**PF3D7_0214400 (Protein LTV1 homolog), Plasmodium falciparum [O96224]**

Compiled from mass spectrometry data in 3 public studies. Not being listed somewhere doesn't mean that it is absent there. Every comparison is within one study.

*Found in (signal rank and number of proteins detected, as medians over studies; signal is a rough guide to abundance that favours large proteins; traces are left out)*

- cultured cells; rank 1400 of 3800 (2 studies, 1000 to 1700)
- asexual blood stage (Plasmodium falciparum with Homo sapiens); rank 2200 of 5900 (1 study)
- gametocytes; rank 2200 of 4300 (1 study)

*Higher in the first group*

- Plasmodium falciparum parasites in cultured human red blood cells, whole cell lysate; GID2 knockout vs wild type: 1.9× (n=5)